== Mus musculus Claudin-13 (Cldn13) ==

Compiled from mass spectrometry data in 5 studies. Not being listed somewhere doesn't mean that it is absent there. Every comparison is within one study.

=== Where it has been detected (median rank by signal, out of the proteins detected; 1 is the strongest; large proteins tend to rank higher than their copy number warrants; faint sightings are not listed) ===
- reticulocytes  rank 940 of 1900 (1 study)
- spleen  rank 4000 of 8300 (3 studies, 2100 to 4300)
- lung  rank 6500 of 9700 (1 study)

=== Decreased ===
- 4 weeks vs 1 week of age, in spleen of C57BL/6J mice: 2.6-fold (n=10)
- 8 weeks vs 4 weeks of age, in spleen of C57BL/6J mice: 1.8-fold (n=10)